Arabidopsis thaliana RDL3 Probable cysteine protease RDL3 [Q9LXW3]

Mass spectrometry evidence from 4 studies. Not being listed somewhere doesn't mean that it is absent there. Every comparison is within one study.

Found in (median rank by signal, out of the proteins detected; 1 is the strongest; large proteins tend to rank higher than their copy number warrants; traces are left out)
- root; #4100 of 6400 (2 studies, 3400 to 4900)

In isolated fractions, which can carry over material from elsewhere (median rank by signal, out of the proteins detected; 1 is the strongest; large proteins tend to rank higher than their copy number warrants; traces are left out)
- root, plasma membrane; #1400 of 4800 (1 study)

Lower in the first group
- whole seedlings of Arabidopsis thaliana Col-0 grown 3 days in the dark; 24 h white light vs 0 h (etiolated): 3.9× (n=3)
- whole seedlings of Arabidopsis thaliana Col-0 grown 3 days in the dark; 48 h white light vs 0 h (etiolated): 4× (n=3)
- whole seedlings of Arabidopsis thaliana Col-0 grown 3 days in the dark; 96 h white light vs 0 h (etiolated): 3.2× (n=3)